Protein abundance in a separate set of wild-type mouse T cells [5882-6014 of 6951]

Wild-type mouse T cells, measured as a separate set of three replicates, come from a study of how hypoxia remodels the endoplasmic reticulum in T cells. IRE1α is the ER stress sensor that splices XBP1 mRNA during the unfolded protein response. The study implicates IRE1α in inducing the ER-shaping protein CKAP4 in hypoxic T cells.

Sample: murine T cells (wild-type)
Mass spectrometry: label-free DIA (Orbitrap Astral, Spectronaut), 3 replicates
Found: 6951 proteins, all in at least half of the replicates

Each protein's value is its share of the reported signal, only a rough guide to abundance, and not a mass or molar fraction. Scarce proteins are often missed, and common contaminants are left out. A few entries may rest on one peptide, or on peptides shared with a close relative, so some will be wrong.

{"gene": "Smim20", "accession": "D3Z7Q2", "description": "Small integral membrane protein 20", "amount (ppm)": 6.4}
{"gene": "Tusc3", "accession": "Q8BTV1", "description": "Dolichyl-diphosphooligosaccharide--protein glycosyltransferase subunit TUSC3", "amount (ppm)": 6.4}
{"gene": "Psen2", "accession": "Q61144", "description": "Presenilin-2", "amount (ppm)": 6.4}
{"gene": "Mapk11", "accession": "Q9WUI1", "description": "Mitogen-activated protein kinase 11", "amount (ppm)": 6.4}
{"gene": "Fiz1", "accession": "Q9WTJ4", "description": "Flt3-interacting zinc finger protein 1", "amount (ppm)": 6.4}
{"gene": "Ap4s1", "accession": "Q9WVL1", "description": "AP-4 complex subunit sigma-1", "amount (ppm)": 6.4}
{"gene": "Rnf146", "accession": "Q9CZW6", "description": "E3 ubiquitin-protein ligase RNF146", "amount (ppm)": 6.4}
{"gene": "Hsf1", "accession": "P38532", "description": "Heat shock factor protein 1", "amount (ppm)": 6.4}
{"gene": "Ticrr", "accession": "Q8BQ33", "description": "Treslin", "amount (ppm)": 6.4}
{"gene": "Mgst3", "accession": "Q9CPU4", "description": "Glutathione S-transferase 3, mitochondrial", "amount (ppm)": 6.4}
{"gene": "Prkx", "accession": "Q922R0", "description": "cAMP-dependent protein kinase catalytic subunit PRKX", "amount (ppm)": 6.4}
{"gene": "Aldh1l1", "accession": "Q8R0Y6", "description": "Cytosolic 10-formyltetrahydrofolate dehydrogenase", "amount (ppm)": 6.4}
{"gene": "Lemd3", "accession": "Q9WU40", "description": "Inner nuclear membrane protein Man1", "amount (ppm)": 6.4}
{"gene": "Fzd7", "accession": "Q61090", "description": "Frizzled-7", "amount (ppm)": 6.4}
{"gene": "Ndufaf6", "accession": "A2AIL4", "description": "NADH dehydrogenase (ubiquinone) complex I, assembly factor 6", "amount (ppm)": 6.4}
{"gene": "Mex3d", "accession": "Q3UE17", "description": "RNA-binding protein MEX3D", "amount (ppm)": 6.3}
{"gene": "Foxj3", "accession": "Q8BUR3", "description": "Forkhead box protein J3", "amount (ppm)": 6.3}
{"gene": "Wdr13", "accession": "Q91V09", "description": "WD repeat-containing protein 13", "amount (ppm)": 6.3}
{"gene": "Znf574", "accession": "Q8BY46", "description": "Zinc finger protein 574", "amount (ppm)": 6.3}
{"gene": "Baz1a", "accession": "O88379", "description": "Bromodomain adjacent to zinc finger domain protein 1A", "amount (ppm)": 6.3}
{"gene": "Akt3", "accession": "Q9WUA6", "description": "RAC-gamma serine/threonine-protein kinase", "amount (ppm)": 6.3}
{"gene": "Ap4m1", "accession": "Q9JKC7", "description": "AP-4 complex subunit mu-1", "amount (ppm)": 6.3}
{"gene": "Uqcc5", "accession": "Q8C1Q6", "description": "Ubiquinol-cytochrome c reductase complex assembly factor 5", "amount (ppm)": 6.3}
{"gene": "Tor3a", "accession": "Q9ER38", "description": "Torsin-3A", "amount (ppm)": 6.3}
{"gene": "Znf280d", "accession": "Q68FE8", "description": "Zinc finger protein 280D", "amount (ppm)": 6.3}
{"gene": "Ppm1j", "accession": "Q149T7", "description": "Protein phosphatase 1J", "amount (ppm)": 6.3}
{"gene": "Gpld1", "accession": "O70362", "description": "Phosphatidylinositol-glycan-specific phospholipase D", "amount (ppm)": 6.3}
{"gene": "Phkg2", "accession": "Q9DB30", "description": "Phosphorylase b kinase gamma catalytic chain, liver/testis isoform", "amount (ppm)": 6.3}
{"gene": "Q91WE4", "accession": "Q91WE4", "description": "UPF0729 protein C18orf32 homolog", "amount (ppm)": 6.3}
{"gene": "Lancl3", "accession": "Q8CD19", "description": "LanC-like protein 3", "amount (ppm)": 6.3}
{"gene": "Adam8", "accession": "Q05910", "description": "Disintegrin and metalloproteinase domain-containing protein 8", "amount (ppm)": 6.3}
{"gene": "Chd9", "accession": "Q8BYH8", "description": "Chromodomain-helicase-DNA-binding protein 9", "amount (ppm)": 6.3}
{"gene": "Tada3", "accession": "Q8R0L9", "description": "Transcriptional adapter 3", "amount (ppm)": 6.3}
{"gene": "Ccr5", "accession": "P51682", "description": "C-C chemokine receptor type 5", "amount (ppm)": 6.3}
{"gene": "Mysm1", "accession": "Q69Z66", "description": "Deubiquitinase MYSM1", "amount (ppm)": 6.3}
{"gene": "Znf800", "accession": "Q0VEE6", "description": "Zinc finger protein 800", "amount (ppm)": 6.2}
{"gene": "Scap", "accession": "Q6GQT6", "description": "Sterol regulatory element-binding protein cleavage-activating protein", "amount (ppm)": 6.2}
{"gene": "Fdft1", "accession": "P53798", "description": "Squalene synthase", "amount (ppm)": 6.2}
{"gene": "Ntaq1", "accession": "Q80WB5", "description": "Protein N-terminal glutamine amidohydrolase", "amount (ppm)": 6.2}
{"gene": "Ubxn2b", "accession": "Q0KL01", "description": "UBX domain-containing protein 2B", "amount (ppm)": 6.2}
{"gene": "Sorl1", "accession": "O88307", "description": "Sortilin-related receptor", "amount (ppm)": 6.2}
{"gene": "Tmem63a", "accession": "Q91YT8", "description": "Mechanosensitive cation channel TMEM63A", "amount (ppm)": 6.2}
{"gene": "Renbp", "accession": "P82343", "description": "N-acylglucosamine 2-epimerase", "amount (ppm)": 6.2}
{"gene": "Nt5dc3", "accession": "Q3UHB1", "description": "5'-nucleotidase domain-containing protein 3", "amount (ppm)": 6.2}
{"gene": "Ggt7", "accession": "Q99JP7", "description": "Glutathione hydrolase 7", "amount (ppm)": 6.2}
{"gene": "Eef2kmt", "accession": "Q3UZW7", "description": "Protein-lysine N-methyltransferase EEF2KMT", "amount (ppm)": 6.2}
{"gene": "Ttc32", "accession": "Q9DAC7", "description": "Tetratricopeptide repeat protein 32", "amount (ppm)": 6.2}
{"gene": "P2ry14", "accession": "Q9ESG6", "description": "P2Y purinoceptor 14", "amount (ppm)": 6.2}
{"gene": "Nabp2", "accession": "Q8R2Y9", "description": "SOSS complex subunit B1", "amount (ppm)": 6.2}
{"gene": "Fam234a", "accession": "Q8C0Z1", "description": "Protein FAM234A", "amount (ppm)": 6.2}
{"gene": "Pot1", "accession": "Q91WC1", "description": "Protection of telomeres protein 1", "amount (ppm)": 6.2}
{"gene": "Gls2", "accession": "Q571F8", "description": "Glutaminase liver isoform, mitochondrial", "amount (ppm)": 6.2}
{"gene": "Nlrc5", "accession": "C3VPR6", "description": "Protein NLRC5", "amount (ppm)": 6.2}
{"gene": "Cuedc2", "accession": "Q9CXX9", "description": "CUE domain-containing protein 2", "amount (ppm)": 6.2}
{"gene": "Gatc", "accession": "Q8CBY0", "description": "Glutamyl-tRNA(Gln) amidotransferase subunit C, mitochondrial", "amount (ppm)": 6.2}
{"gene": "Nhej1", "accession": "Q3KNJ2", "description": "Non-homologous end-joining factor 1", "amount (ppm)": 6.1}
{"gene": "Twsg1", "accession": "Q9EP52", "description": "Twisted gastrulation protein homolog 1", "amount (ppm)": 6.1}
{"gene": "Trim11", "accession": "Q99PQ2", "description": "E3 ubiquitin-protein ligase TRIM11", "amount (ppm)": 6.1}
{"gene": "Relb", "accession": "Q04863", "description": "Transcription factor RelB", "amount (ppm)": 6.1}
{"gene": "Slc12a6", "accession": "Q924N4", "description": "Solute carrier family 12 member 6", "amount (ppm)": 6.1}
{"gene": "Unkl", "accession": "Q5FWH2", "description": "Putative E3 ubiquitin-protein ligase UNKL", "amount (ppm)": 6.1}
{"gene": "Pxk", "accession": "Q8BX57", "description": "PX domain-containing protein kinase-like protein", "amount (ppm)": 6.1}
{"gene": "Trim26", "accession": "Q99PN3", "description": "Tripartite motif-containing protein 26", "amount (ppm)": 6.1}
{"gene": "Rab37", "accession": "Q9JKM7", "description": "Ras-related protein Rab-37", "amount (ppm)": 6.1}
{"gene": "Gimap3", "accession": "Q99MI6", "description": "GTPase IMAP family member 3", "amount (ppm)": 6.1}
{"gene": "Abl2", "accession": "Q4JIM5", "description": "Tyrosine-protein kinase ABL2", "amount (ppm)": 6.1}
{"gene": "Cdk19", "accession": "Q8BWD8", "description": "Cyclin-dependent kinase 19", "amount (ppm)": 6.1}
{"gene": "Runx1", "accession": "Q03347", "description": "Runt-related transcription factor 1", "amount (ppm)": 6.1}
{"gene": "Sun1", "accession": "Q9D666", "description": "SUN domain-containing protein 1", "amount (ppm)": 6.1}
{"gene": "Pbxip1", "accession": "Q3TVI8", "description": "Pre-B-cell leukemia transcription factor-interacting protein 1", "amount (ppm)": 6.1}
{"gene": "Lin52", "accession": "Q8CD94", "description": "Protein lin-52 homolog", "amount (ppm)": 6.1}
{"gene": "Ssh1", "accession": "Q76I79", "description": "Protein phosphatase Slingshot homolog 1", "amount (ppm)": 6.1}
{"gene": "Clnk", "accession": "Q9QZE2", "description": "Cytokine-dependent hematopoietic cell linker", "amount (ppm)": 6.1}
{"gene": "Zmat3", "accession": "O54836", "description": "Zinc finger matrin-type protein 3", "amount (ppm)": 6.1}
{"gene": "Ccnc", "accession": "Q62447", "description": "Cyclin-C", "amount (ppm)": 6.1}
{"gene": "Ndor1", "accession": "A2AI05", "description": "NADPH-dependent diflavin oxidoreductase 1", "amount (ppm)": 6.1}
{"gene": "Golga1", "accession": "Q9CW79", "description": "Golgin subfamily A member 1", "amount (ppm)": 6.1}
{"gene": "Hvcn1", "accession": "Q3U2S8", "description": "Voltage-gated hydrogen channel 1", "amount (ppm)": 6.1}
{"gene": "Gpbp1l1", "accession": "Q6NZP2", "description": "Vasculin-like protein 1", "amount (ppm)": 6.1}
{"gene": "Ace", "accession": "P09470", "description": "Angiotensin-converting enzyme", "amount (ppm)": 6.1}
{"gene": "Polr3h", "accession": "Q9D2C6", "description": "DNA-directed RNA polymerase III subunit RPC8", "amount (ppm)": 6.1}
{"gene": "Mrps14", "accession": "Q9CR88", "description": "Small ribosomal subunit protein uS14m", "amount (ppm)": 6.1}
{"gene": "Vamp2", "accession": "P63044", "description": "Vesicle-associated membrane protein 2", "amount (ppm)": 6.1}
{"gene": "Pikfyve", "accession": "Q9Z1T6", "description": "1-phosphatidylinositol 3-phosphate 5-kinase", "amount (ppm)": 6.1}
{"gene": "Cenpk", "accession": "Q9ESN5", "description": "Centromere protein K", "amount (ppm)": 6.1}
{"gene": "Chfr", "accession": "Q810L3", "description": "E3 ubiquitin-protein ligase CHFR", "amount (ppm)": 6.1}
{"gene": "Ckm", "accession": "P07310", "description": "Creatine kinase M-type", "amount (ppm)": 6}
{"gene": "Cox18", "accession": "Q8VC74", "description": "Cytochrome c oxidase assembly protein COX18, mitochondrial", "amount (ppm)": 6}
{"gene": "Mafg", "accession": "O54790", "description": "Transcription factor MafG", "amount (ppm)": 6}
{"gene": "Tp53", "accession": "P02340", "description": "Cellular tumor antigen p53", "amount (ppm)": 6}
{"gene": "Fkrp", "accession": "Q8CG64", "description": "Ribitol 5-phosphate transferase FKRP", "amount (ppm)": 6}
{"gene": "Lyst", "accession": "P97412", "description": "Lysosomal-trafficking regulator", "amount (ppm)": 6}
{"gene": "Ube2s", "accession": "Q921J4", "description": "Ubiquitin-conjugating enzyme E2 S", "amount (ppm)": 6}
{"gene": "Ralgps2", "accession": "Q9ERD6", "description": "Ras-specific guanine nucleotide-releasing factor RalGPS2", "amount (ppm)": 6}
{"gene": "Trim12a", "accession": "Q99PQ1", "description": "Tripartite motif-containing protein 12A", "amount (ppm)": 6}
{"gene": "Jun", "accession": "P05627", "description": "Transcription factor Jun", "amount (ppm)": 6}
{"gene": "Prnp", "accession": "P04925", "description": "Major prion protein", "amount (ppm)": 6}
{"gene": "Txnl4b", "accession": "Q8BUH1", "description": "Thioredoxin-like protein 4B", "amount (ppm)": 5.9}
{"gene": "Mapk8ip3", "accession": "Q9ESN9", "description": "C-Jun-amino-terminal kinase-interacting protein 3", "amount (ppm)": 5.9}
{"gene": "Ccdc69", "accession": "Q3TCJ8", "description": "Coiled-coil domain-containing protein 69", "amount (ppm)": 5.9}
{"gene": "Bltp2", "accession": "Q5SYL3", "description": "Bridge-like lipid transfer protein family member 2", "amount (ppm)": 5.9}
{"gene": "Sema4f", "accession": "Q9Z123", "description": "Semaphorin-4F", "amount (ppm)": 5.9}
{"gene": "Itfg1", "accession": "Q99KW9", "description": "T-cell immunomodulatory protein", "amount (ppm)": 5.9}
{"gene": "Setdb2", "accession": "Q8C267", "description": "Histone-lysine N-methyltransferase SETDB2", "amount (ppm)": 5.9}
{"gene": "Bcam", "accession": "Q9R069", "description": "Basal cell adhesion molecule", "amount (ppm)": 5.9}
{"gene": "Zdhhc15", "accession": "Q8BGJ0", "description": "Palmitoyltransferase ZDHHC15", "amount (ppm)": 5.9}
{"gene": "Q8C708", "accession": "Q8C708", "description": "Transmembrane protein C16orf54 homolog", "amount (ppm)": 5.9}
{"gene": "Bcs1l", "accession": "Q9CZP5", "description": "Mitochondrial chaperone BCS1", "amount (ppm)": 5.9}
{"gene": "Cenpt", "accession": "Q3TJM4", "description": "Centromere protein T", "amount (ppm)": 5.9}
{"gene": "Rnf135", "accession": "Q9CWS1", "description": "E3 ubiquitin-protein ligase RNF135", "amount (ppm)": 5.9}
{"gene": "Cdyl2", "accession": "Q9D5D8", "description": "Chromodomain Y-like protein 2", "amount (ppm)": 5.9}
{"gene": "Rab32", "accession": "Q9CZE3", "description": "Ras-related protein Rab-32", "amount (ppm)": 5.9}
{"gene": "Tgfbr2", "accession": "Q62312", "description": "TGF-beta receptor type-2", "amount (ppm)": 5.9}
{"gene": "Esco1", "accession": "Q69Z69", "description": "N-acetyltransferase ESCO1", "amount (ppm)": 5.9}
{"gene": "Ptpre", "accession": "P49446", "description": "Receptor-type tyrosine-protein phosphatase epsilon", "amount (ppm)": 5.9}
{"gene": "Fez2", "accession": "Q6TYB5", "description": "Fasciculation and elongation protein zeta-2", "amount (ppm)": 5.9}
{"gene": "Pgs1", "accession": "Q8BHF7", "description": "CDP-diacylglycerol--glycerol-3-phosphate 3-phosphatidyltransferase, mitochondrial", "amount (ppm)": 5.9}
{"gene": "Rere", "accession": "Q80TZ9", "description": "Arginine-glutamic acid dipeptide repeats protein", "amount (ppm)": 5.9}
{"gene": "Scamp1", "accession": "Q8K021", "description": "Secretory carrier-associated membrane protein 1", "amount (ppm)": 5.9}
{"gene": "Atp11c", "accession": "Q9QZW0", "description": "Phospholipid-transporting ATPase 11C", "amount (ppm)": 5.9}
{"gene": "Cfap251", "accession": "E9Q743", "description": "Cilia- and flagella-associated protein 251", "amount (ppm)": 5.9}
{"gene": "Znrf1", "accession": "Q91V17", "description": "E3 ubiquitin-protein ligase ZNRF1", "amount (ppm)": 5.9}
{"gene": "Ccdc102a", "accession": "Q3TMW1", "description": "Coiled-coil domain-containing protein 102A", "amount (ppm)": 5.9}
{"gene": "Zdhhc18", "accession": "Q5Y5T2", "description": "Palmitoyltransferase ZDHHC18", "amount (ppm)": 5.9}
{"gene": "Neurl4", "accession": "Q5NCX5", "description": "Neuralized-like protein 4", "amount (ppm)": 5.8}
{"gene": "Maco1", "accession": "Q7TQE6", "description": "Macoilin", "amount (ppm)": 5.8}
{"gene": "Nectin2", "accession": "P32507", "description": "Nectin-2", "amount (ppm)": 5.8}
{"gene": "Fanca", "accession": "Q9JL70", "description": "Fanconi anemia group A protein homolog", "amount (ppm)": 5.8}
{"gene": "Fancg", "accession": "Q9EQR6", "description": "Fanconi anemia group G protein homolog", "amount (ppm)": 5.8}
{"gene": "Adnp2", "accession": "Q8CHC8", "description": "Activity-dependent neuroprotector homeobox protein 2", "amount (ppm)": 5.8}
{"gene": "Trmu", "accession": "Q9DAT5", "description": "Mitochondrial tRNA-specific 2-thiouridylase 1", "amount (ppm)": 5.8}
{"gene": "Eapp", "accession": "Q5BU09", "description": "E2F-associated phosphoprotein", "amount (ppm)": 5.8}
{"gene": "Tab3", "accession": "Q571K4", "description": "TGF-beta-activated kinase 1 and MAP3K7-binding protein 3", "amount (ppm)": 5.8}